Fam81a Protein FAM81A in Mus musculus

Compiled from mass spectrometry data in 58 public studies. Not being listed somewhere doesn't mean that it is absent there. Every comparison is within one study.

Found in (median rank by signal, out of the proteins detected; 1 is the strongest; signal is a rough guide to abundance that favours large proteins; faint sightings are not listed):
* cerebral cortex | #2100 of 6300 (9 studies, middle half 1900 to 2600)
* prefrontal cortex | #2000 of 5600 (4 studies, 1300 to 2700)
* frontal cortex | #2000 of 5400 (2 studies, 1800 to 2200)
* brain | #2500 of 6400 (16 studies, middle half 2400 to 2900)
* striatum | #3200 of 7700 (2 studies, 3100 to 3200)
* cortex | #2600 of 4200 (1 study)
* hippocampus | #3000 of 5300 (21 studies, middle half 2700 to 3400)
* thalamus | #3800 of 8800 (1 study)
* kidney | #4600 of 11000 (1 study)

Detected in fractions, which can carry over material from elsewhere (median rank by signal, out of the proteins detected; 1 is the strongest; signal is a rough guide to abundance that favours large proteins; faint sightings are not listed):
* forebrain, integral membranes | #550 of 1900 (1 study)
* hippocampus, synaptosomes | #1100 of 5000 (1 study)
* cerebral cortex, synaptoneurosomes | #1600 of 8600 (1 study)
* brain, membranes | #1200 of 4600 (1 study)

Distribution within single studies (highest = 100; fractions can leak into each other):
* brain 100, liver 30, kidney 21
* brain 100, lung 16
* frontal cortex 100, hippocampus 67, septum 46, olfactory bulb 41, down to cerebellum 21

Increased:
* brain of C57BL/6J mice | 4 weeks vs 1 week of age | quantified only in 4 weeks (n=9)
* crude synaptic vesicle fraction from brains of mice | 3 months vs 1 month old, wild type | 1.6x (n=3)

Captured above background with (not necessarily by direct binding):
* biotinylated proteins captured from hippocampal CA1 pyramidal neurons of mice | PSD95 intrabody-TurboID vs control TurboID, wild-type mice, 1 month | 6.5x (n=4)
* biotinylated proteins captured from hippocampal CA1 pyramidal neurons of mice | PSD95 intrabody-TurboID vs control TurboID, AppNL-G-F mice, 1 month | 5.4x (n=4)
* biotinylated proteins captured from hippocampal CA1 pyramidal neurons of mice | PSD95 intrabody-TurboID vs control TurboID, wild-type mice, 6 months | 5.1x (n=4)
* biotinylated proteins captured from hippocampal CA1 pyramidal neurons of mice | PSD95 intrabody-TurboID vs control TurboID, AppNL-G-F mice, 6 months | 6.1x (n=4); this study has 3 more such comparisons
* streptavidin pull-downs from somatosensory cortex of Tlx3-Cre mice (layer 5 IT neurons) | PSD-targeted TurboID vs cytoplasmic TurboID | quantified only in Tlx3 PSD (n=3)
* streptavidin pull-downs from somatosensory cortex of Sim1-Cre mice (layer 5 PT neurons) | PSD-targeted TurboID vs no TurboID | quantified only in Sim1 PSD (n=2)

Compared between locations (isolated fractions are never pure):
* Mus musculus synaptic membranes | cerebellum vs hippocampus, males | 6.8x lower (n=4)
* Mus musculus | cerebellum vs frontal cortex | 4.8x lower (n=8)
* Mus musculus | hippocampus vs cerebral cortex | 2.8x lower (n=16)
* Mus musculus | kidney vs brain | 4.9x lower (n=2)
* Mus musculus | liver vs brain | 3.4x lower (n=2)